Cer 40:0;O3

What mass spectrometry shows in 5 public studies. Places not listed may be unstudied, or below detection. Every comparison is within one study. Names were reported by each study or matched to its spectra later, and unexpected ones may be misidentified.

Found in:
  skeletal muscle (Danio rerio)	1 study
  tongue (Homo sapiens)	1 study
  blood plasma (Homo sapiens)	1 study
  umbilical cord blood plasma (Homo sapiens)	1 study
  cord blood plasma (Homo sapiens)	1 study
  liver (Mus musculus)	1 study
  liver tumor (Mus musculus)	1 study
  blood plasma (Rattus norvegicus)	1 study

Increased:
  after meal vs before meal, high-fat diet, in blood plasma of rats fed a high-fat diet: 1.6x (n=10)
  high-fat diet vs low-fat control diet, before meal, in blood plasma of rats fed a high-fat diet vs blood plasma of rats fed a low-fat control diet: 2.2x (n=10)
  high-fat diet vs low-fat control diet, after meal, in blood plasma of rats fed a high-fat diet vs blood plasma of rats fed a low-fat control diet: 2.3x (n=10)

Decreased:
  SART1 knockout liver tumors vs wild type liver, at 18 months, in liver tumors of male Alb-Cre mice aged 18 months vs livers of male Alb-Cre mice aged 18 months: 2.4x (n=3)

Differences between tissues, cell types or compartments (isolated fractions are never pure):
  cord blood vs first trimester maternal plasma, in Homo sapiens: 2.2x lower (n=44)